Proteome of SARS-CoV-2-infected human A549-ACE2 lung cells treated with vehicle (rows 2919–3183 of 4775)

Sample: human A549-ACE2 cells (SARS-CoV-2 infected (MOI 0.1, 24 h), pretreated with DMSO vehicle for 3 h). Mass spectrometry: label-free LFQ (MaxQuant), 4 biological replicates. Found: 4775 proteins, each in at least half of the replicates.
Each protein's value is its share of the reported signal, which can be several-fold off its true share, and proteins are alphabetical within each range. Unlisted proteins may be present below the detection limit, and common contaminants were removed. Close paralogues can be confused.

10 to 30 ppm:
AAK1 (AP2-associated protein kinase 1); AAMP (Angio-associated migratory cell protein); ACOX3 (Peroxisomal acyl-coenzyme A oxidase 3); ACTR10 (Actin-related protein 10); ACTR1B (Beta-centractin); ACYP1 (Acylphosphatase-1); ADGRE5 (Adhesion G protein-coupled receptor E5); ADPRS (ADP-ribosylhydrolase ARH3); AIFM2 (Ferroptosis suppressor protein 1); AKAP8L (A-kinase anchor protein 8-like); AKAP9 (A-kinase anchor protein 9); ALG13 (UDP-N-acetylglucosamine transferase subunit ALG13); ANAPC1 (Anaphase-promoting complex subunit 1).
ANO6 (Anoctamin-6); ARHGAP35 (Rho GTPase-activating protein 35); ARHGEF18 (Rho guanine nucleotide exchange factor 18); ARL1 (ADP-ribosylation factor-like protein 1); ARMT1 (Damage-control phosphatase ARMT1); ARSL (Arylsulfatase L); ASH2L (Set1/Ash2 histone methyltransferase complex subunit ASH2); ATP9A (Probable phospholipid-transporting ATPase IIA); ATPAF1 (ATP synthase mitochondrial F1 complex assembly factor 1); AVEN (Cell death regulator Aven); B3GAT3 (Galactosylgalactosylxylosylprotein 3-beta-glucuronosyltransferase 3); BAG1 (BAG family molecular chaperone regulator 1); BCAR1 (Breast cancer anti-estrogen resistance protein 1).
BET1 (BET1 homolog); BNIP1 (Vesicle transport protein SEC20); BPTF (Nucleosome-remodeling factor subunit BPTF); BRAT1 (Integrator complex assembly factor BRAT1); BRCC3 (Lys-63-specific deubiquitinase BRCC36); C17orf75 (Protein Njmu-R1); CACNA2D1 (Voltage-dependent calcium channel subunit alpha-2/delta-1); CADM1 (Cell adhesion molecule 1); CARMIL1 (F-actin-uncapping protein LRRC16A); CASP3 (Caspase-3); CBFB (Core-binding factor subunit beta); CCDC51 (Mitochondrial potassium channel); CCNB1 (G2/mitotic-specific cyclin-B1).
CDC42BPA (Serine/threonine-protein kinase MRCK alpha); CEBPB (CCAAT/enhancer-binding protein beta); CERT1 (Ceramide transfer protein); CHCHD6 (MICOS complex subunit MIC25); CISD1 (CDGSH iron-sulfur domain-containing protein 1); CNPY3 (Protein canopy homolog 3); COA4 (Cytochrome c oxidase assembly factor 4 homolog, mitochondrial); COA7 (Cytochrome c oxidase assembly factor 7); COIL (Coilin); COMMD10 (COMM domain-containing protein 10); COX7A2L (Cytochrome c oxidase subunit 7A2-like, mitochondrial); CREB1/CREM (Cyclic AMP-responsive element-binding protein 1); CUL2 (Cullin-2).
CWC27 (Spliceosome-associated protein CWC27 homolog); DAPK1 (Death-associated protein kinase 1); DBR1 (Lariat debranching enzyme); DCAF1 (DDB1- and CUL4-associated factor 1); DCAF13 (DDB1- and CUL4-associated factor 13); DCAF7 (DDB1- and CUL4-associated factor 7); DCK (Deoxycytidine kinase); DDAH1 (N(G),N(G)-dimethylarginine dimethylaminohydrolase 1); DDX10 (Probable ATP-dependent RNA helicase DDX10); DDX20 (Probable ATP-dependent RNA helicase DDX20); DDX52 (Probable ATP-dependent RNA helicase DDX52); DHODH (Dihydroorotate dehydrogenase (quinone), mitochondrial); DHX37 (Probable ATP-dependent RNA helicase DHX37).
DHX57 (Putative ATP-dependent RNA helicase DHX57); DIMT1 (Dimethyladenosine transferase); DIP2B (Disco-interacting protein 2 homolog B); DLGAP4 (Disks large-associated protein 4); DMAC1 (Distal membrane-arm assembly complex protein 1); DPF2 (Zinc finger protein ubi-d4); DRG2 (Developmentally-regulated GTP-binding protein 2); DVL2 (Segment polarity protein dishevelled homolog DVL-2); EDC3 (Enhancer of mRNA-decapping protein 3); ERAL1 (GTPase Era, mitochondrial); EXOSC5 (Exosome complex component RRP46); FAH (Fumarylacetoacetase); FAM91A1 (Protein FAM91A1).
FAM98A (Protein FAM98A); FASTKD5 (FAST kinase domain-containing protein 5, mitochondrial); FBXO22 (F-box only protein 22); FERMT2 (Fermitin family homolog 2); FHOD1 (FH1/FH2 domain-containing protein 1); FIP1L1 (Pre-mRNA 3'-end-processing factor FIP1); FLAD1 (FAD synthase); GALK2 (N-acetylgalactosamine kinase); GLRX5 (Glutaredoxin-related protein 5, mitochondrial); GMPPA (Mannose-1-phosphate guanylyltransferase regulatory subunit alpha); GOLGA1 (Golgin subfamily A member 1); GOLGA7 (Golgin subfamily A member 7); GSDME (Gasdermin-E).
GTF3C2 (General transcription factor 3C polypeptide 2); HARS2 (Histidine--tRNA ligase, mitochondrial); HDDC2 (5'-deoxynucleotidase HDDC2); HIKESHI (Protein Hikeshi); HSPA12A (Heat shock 70 kDa protein 12A); ILKAP (Integrin-linked kinase-associated serine/threonine phosphatase 2C); IMPA2 (Inositol monophosphatase 2); IMPDH1 (Inosine-5'-monophosphate dehydrogenase 1); IQGAP2 (Ras GTPase-activating-like protein IQGAP2); ISCU (Iron-sulfur cluster assembly enzyme ISCU); ISOC2 (Isochorismatase domain-containing protein 2); ITSN1 (Intersectin-1); KIF2C (Kinesin-like protein KIF2C).
LAMTOR2 (Ragulator complex protein LAMTOR2); LNPEP (Leucyl-cystinyl aminopeptidase); LPCAT3 (Lysophospholipid acyltransferase 5); LRRC7 (Leucine-rich repeat-containing protein 7); LSM14B (Protein LSM14 homolog B); LYN (Tyrosine-protein kinase Lyn); MAD1L1 (Mitotic spindle assembly checkpoint protein MAD1); MAP1LC3B/MAP1LC3B2 (Microtubule-associated protein 1 light chain 3 beta); MAPK14 (Mitogen-activated protein kinase 14); MDN1 (Midasin); MET (Hepatocyte growth factor receptor); MMUT (Methylmalonyl-CoA mutase, mitochondrial); MRI1 (Methylthioribose-1-phosphate isomerase).
MRPL16 (Large ribosomal subunit protein uL16m); MRPL3 (Large ribosomal subunit protein uL3m); MRPL30 (Large ribosomal subunit protein uL30m); MRPL4 (Large ribosomal subunit protein uL4m); MRPL45 (Large ribosomal subunit protein mL45); MRPS10 (Small ribosomal subunit protein uS10m); MRPS15 (Small ribosomal subunit protein uS15m); MRPS16 (Small ribosomal subunit protein bS16m); MRPS17 (Small ribosomal subunit protein uS17m); MRPS30 (Large ribosomal subunit protein mL65); MRPS35 (Small ribosomal subunit protein mS35); MSI2 (RNA-binding protein Musashi homolog 2); MTCH1 (Mitochondrial carrier homolog 1).
MTCL1 (Microtubule cross-linking factor 1); MTHFS (5-formyltetrahydrofolate cyclo-ligase); MUL1 (Mitochondrial ubiquitin ligase activator of NFKB 1); MYO6 (Unconventional myosin-VI); NAA30 (N-alpha-acetyltransferase 30); NAPG (Gamma-soluble NSF attachment protein); NECTIN2 (Nectin-2); NELFA (Negative elongation factor A); NFATC3 (Nuclear factor of activated T-cells, cytoplasmic 3); NGDN (Neuroguidin); NHSL3 (NHS-like protein 3); NOL7 (U3 small nucleolar RNA-associated protein NOL7); NPEPL1 (Probable aminopeptidase NPEPL1).
NR0B1 (Nuclear receptor subfamily 0 group B member 1); NSA2 (Ribosome biogenesis protein NSA2 homolog); NUDT2 (Bis(5'-nucleosyl)-tetraphosphatase [asymmetrical]); OSBPL9 (Oxysterol-binding protein-related protein 9); PACS1 (Phosphofurin acidic cluster sorting protein 1); PAPSS2 (Bifunctional 3'-phosphoadenosine 5'-phosphosulfate synthase 2); PCCB (Propionyl-CoA carboxylase beta chain, mitochondrial); PCYT2 (Ethanolamine-phosphate cytidylyltransferase); PDE4D (3',5'-cyclic-AMP phosphodiesterase 4D); PDLIM2 (PDZ and LIM domain protein 2); PDZD11 (PDZ domain-containing protein 11); PHYH (Phytanoyl-CoA dioxygenase, peroxisomal); PLD3 (5'-3' exonuclease PLD3).
PLRG1 (Pleiotropic regulator 1); PNPLA6 (Patatin-like phospholipase domain-containing protein 6); POLA1 (DNA polymerase alpha catalytic subunit); POLR1D (DNA-directed RNA polymerases I and III subunit RPAC2); POLRMT (DNA-directed RNA polymerase, mitochondrial); POM121C/POM121 (Nuclear envelope pore membrane protein POM 121C); PPFIA1 (Liprin-alpha-1); PPIL3 (Peptidyl-prolyl cis-trans isomerase-like 3); PPM1B (Protein phosphatase 1B); PPP6C (Serine/threonine-protein phosphatase 6 catalytic subunit); PPP6R1 (Serine/threonine-protein phosphatase 6 regulatory subunit 1); PREB (Guanine nucleotide-exchange factor SEC12); PTTG1IP (Pituitary tumor-transforming gene 1 protein-interacting protein).
PWP2 (Periodic tryptophan protein 2 homolog); PYCR3 (Pyrroline-5-carboxylate reductase 3); RAD23A (UV excision repair protein RAD23 homolog A); RAP1GAP (Rap1 GTPase-activating protein 1); RBM33 (RNA-binding protein 33); RBM6 (RNA-binding protein 6); RBPMS (RNA-binding protein with multiple splicing); RCOR1 (REST corepressor 1); RER1 (Protein RER1); RETREG3 (Reticulophagy regulator 3); REXO2 (Oligoribonuclease, mitochondrial); RLIG1 (RNA ligase 1); RNASEH2A (Ribonuclease H2 subunit A).
RNASEH2B (Ribonuclease H2 subunit B); RNF114 (E3 ubiquitin-protein ligase RNF114); ROMO1 (Reactive oxygen species modulator 1); RPA2 (Replication protein A 32 kDa subunit); RPL7L1 (Ribosomal protein uL30-like); RRM2B (Ribonucleoside-diphosphate reductase subunit M2 B); RSF1 (Remodeling and spacing factor 1); RTF1 (RNA polymerase-associated protein RTF1 homolog); SACM1L (Phosphatidylinositol-3-phosphatase SAC1); SAMHD1 (Deoxynucleoside triphosphate triphosphohydrolase SAMHD1); SAP30BP (SAP30-binding protein); SAR1B (Small COPII coat GTPase SAR1B); SDF4 (45 kDa calcium-binding protein).
SEC11A (Signal peptidase complex catalytic subunit SEC11A); SERPINE1 (Plasminogen activator inhibitor 1); SKIC2 (Superkiller complex protein 2); SLC27A4 (Long-chain fatty acid transport protein 4); SLC33A1 (Acetyl-coenzyme A transporter 1); SMAD3 (Mothers against decapentaplegic homolog 3); SMAP1 (Stromal membrane-associated protein 1); SMARCB1 (SWI/SNF-related matrix-associated actin-dependent regulator of chromatin subfamily B member 1); SNAP23 (Synaptosomal-associated protein 23); SNAP29 (Synaptosomal-associated protein 29); SNAPIN (SNARE-associated protein Snapin); SNTB2 (Beta-2-syntrophin); SNX4 (Sorting nexin-4).
SNX8 (Sorting nexin-8); SNX9 (Sorting nexin-9); SOAT1 (Sterol O-acyltransferase 1); SP3 (Transcription factor Sp3); SPATS2 (Spermatogenesis-associated serine-rich protein 2); SPTLC2 (Serine palmitoyltransferase 2); SRA1 (Steroid receptor RNA activator 1); SREK1 (Splicing regulatory glutamine/lysine-rich protein 1); SRPK2 (SRSF protein kinase 2); SSNA1 (Microtubule nucleation factor SSNA1); SSR3 (Translocon-associated protein subunit gamma); STK10 (Serine/threonine-protein kinase 10); STRN4 (Striatin-4).
STX12 (Syntaxin-12); STX8 (Syntaxin-8); STXBP2 (Syntaxin-binding protein 2); TAF10 (Transcription initiation factor TFIID subunit 10); TBC1D23 (TBC1 domain family member 23); TBC1D9B (TBC1 domain family member 9B); TBK1 (Serine/threonine-protein kinase TBK1); TGFBR2 (TGF-beta receptor type-2); THNSL1 (Threonine synthase-like 1); THOC7 (THO complex subunit 7); TIMMDC1 (Complex I assembly factor TIMMDC1, mitochondrial); TLE1/TLE4 (Transducin-like enhancer protein 1); TMF1 (TATA element modulatory factor).
TMUB1 (Transmembrane and ubiquitin-like domain-containing protein 1); TOM1 (Target of Myb1 membrane trafficking protein); TOM1L1 (TOM1-like protein 1); TPX2 (Targeting protein for Xklp2); TRADD (Tumor necrosis factor receptor type 1-associated DEATH domain protein); TRAF2 (TNF receptor-associated factor 2); TRRAP (Transformation/transcription domain-associated protein); TSEN34 (tRNA-splicing endonuclease subunit Sen34); TTC27 (Tetratricopeptide repeat protein 27); TTC4 (Tetratricopeptide repeat protein 4); TUBGCP2 (Gamma-tubulin complex component 2); TXNDC15 (Thioredoxin domain-containing protein 15); UBA5 (Ubiquitin-like modifier-activating enzyme 5).
UBAC2 (Ubiquitin-associated domain-containing protein 2); UBE2A (Ubiquitin-conjugating enzyme E2 A); UBE2D1/UBE2D4 (Ubiquitin-conjugating enzyme E2 D1); UBE2H (Ubiquitin-conjugating enzyme E2 H); UBE3C (Ubiquitin-protein ligase E3C); UBL4A (Ubiquitin-like protein 4A); UHRF1 (E3 ubiquitin-protein ligase UHRF1); UROD (Uroporphyrinogen decarboxylase); USP24 (Ubiquitin carboxyl-terminal hydrolase 24); UTP4 (U3 small nucleolar RNA-associated protein 4 homolog); VPS33B (Vacuolar protein sorting-associated protein 33B); WASL (Actin nucleation-promoting factor WASL); WIPF2 (WAS/WASL-interacting protein family member 2).
WIZ (Protein Wiz); XAB2 (Pre-mRNA-splicing factor SYF1); XPNPEP3 (Xaa-Pro aminopeptidase 3); ZFPL1 (Zinc finger protein-like 1); ZMYND8 (MYND-type zinc finger-containing chromatin reader ZMYND8).